## SEPTIN6 Septin in Equus caballus

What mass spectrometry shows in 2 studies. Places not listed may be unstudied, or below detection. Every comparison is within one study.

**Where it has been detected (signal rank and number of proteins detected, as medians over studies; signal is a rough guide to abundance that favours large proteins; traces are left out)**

- superficial digital flexor tendon: no. 1600 of 4600 (1 study)
- deep digital flexor tendon: no. 1800 of 3900 (1 study)
- left atrium: no. 1600 of 3100 (1 study)
- right atrium: no. 1700 of 3000 (1 study)
- left ventricle: no. 1700 of 2700 (1 study)
- common digital extensor tendon: no. 2200 of 3800 (1 study)

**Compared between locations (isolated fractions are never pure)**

- superficial digital flexor tendon vs common digital extensor tendon [Equus caballus]: 1.7-fold higher (n=19)